# Pde7a (High affinity 3',5'-cyclic-AMP phosphodiesterase 7A) in Mus musculus

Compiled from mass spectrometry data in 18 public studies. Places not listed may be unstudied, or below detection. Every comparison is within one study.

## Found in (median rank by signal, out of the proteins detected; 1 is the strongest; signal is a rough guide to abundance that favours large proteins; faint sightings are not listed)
  Th17 cells — #3300 of 6000 (1 study)
  B cells — #4100 of 7500 (1 study)
  kidney — #4400 of 8300 (2 studies, 1700 to 7200)
  CD8+ T cells — #4600 of 7900 (1 study)
  primary neurons — #5800 of 9200 (1 study)
  brain — #6100 of 9400 (1 study)
  subcutaneous adipose tissue — #6100 of 8700 (1 study)

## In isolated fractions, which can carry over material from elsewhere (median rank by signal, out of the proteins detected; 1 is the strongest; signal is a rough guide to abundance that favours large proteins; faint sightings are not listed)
  cerebral cortex, cytosol — #1200 of 8200 (1 study)
  hippocampus, cytosol — #1200 of 7800 (1 study)
  cerebral cortex, synaptosomes — #2400 of 8100 (1 study)

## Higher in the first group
  CD3/CD28 stimulation for 48 h vs not stimulated, Foxk1 knockout — CD8+ T cells from wild-type mice — 7.4x (n=4)
  Usp30 knockout vs wild type, both restimulated with anti-CD3 for 4.5 h plus cycloheximide — in vitro activated cytotoxic T lymphocytes from mouse, maintained in IL-2 — 2.1x (n=4)
  pathogenic Th2 (TSLP + anti-GITR) vs classical Th2 polarisation, in HDAC1 knockout cells — in vitro polarised CD4+ T cells from spleen and lymph nodes of mice — 1.4x (n=4)

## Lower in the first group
  TLR9 ligand added vs none, in wild-type B cells stimulated with anti-IgM and anti-CD40 — splenic CD23+ B cells from mice, purified and stimulated in vitro — 1.4x (n=4)
  TLR9 ligand added vs none, in Rock1 knockout B cells stimulated with anti-IgM and anti-CD40 — splenic CD23+ B cells from mice, purified and stimulated in vitro — 1.4x (n=4)
  wild-type C. rodentium-attached cells (6 dpi) vs uninfected — EpCAM+ colonic epithelial cells sorted from distal colon of C57BL/6 mice — 2.4x (n=3)
  CRM12 C. rodentium-attached cells (6 dpi) vs uninfected — EpCAM+ colonic epithelial cells sorted from distal colon of C57BL/6 mice — 1.9x (n=3)

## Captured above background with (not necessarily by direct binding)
  APEX2-CDK3 proximity labeling vs control AAV — biotin-phenol proximity-labeled streptavidin pull-downs from AAV-infected primary mouse cortical neurons — 3.3x (n=3)

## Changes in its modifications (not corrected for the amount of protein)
  S58 phosphorylation (P70453): chronic insulin vs untreated, both insulin-stimulated — mouse 3T3-L1 adipocytes differentiated in culture — 2x lower (n=4)
  S58 phosphorylation (P70453): long-acting glucagon analogue vs vehicle, chow diet — liver of mice — 2x higher (n=4)
  S58 phosphorylation (P70453): long-acting glucagon analogue vs vehicle, wild type on high-fat diet — liver of mice — 2x higher (n=4)
  S58 phosphorylation (P70453): Fgfr2 lacking exon 18 overexpression vs GFP — mouse NMuMG mammary epithelial cells stably expressing the indicated construct — 2.2x lower (n=4)
  S58 phosphorylation (P70453): Fgfr2 lacking exon 18 vs full-length Fgfr2 — mouse NMuMG mammary epithelial cells stably expressing the indicated construct — 1.6x lower (n=4)
  S87 phosphorylation (P70453): 32 °C vs 37 °C, both in 350 mOsm/l medium — quiescent primary lung fibroblasts from mice, grown to confluence in culture — 1.5x higher (n=2)
  S87 phosphorylation (P70453): Fgfr2 lacking exon 18 overexpression vs GFP — mouse NMuMG mammary epithelial cells stably expressing the indicated construct — 1.6x lower (n=4)
  S87 phosphorylation (P70453): Fgfr2 lacking exon 18 fused to Bicc1 vs full-length Fgfr2 fused to Bicc1 — mouse NMuMG mammary epithelial cells stably expressing the indicated construct — 1.8x lower (n=3)
  Y61 phosphotyrosine (P70453): Fgfr2 lacking exon 18 vs full-length Fgfr2 — mouse NMuMG mammary epithelial cells stably expressing the indicated construct — 2.4x lower (n=3)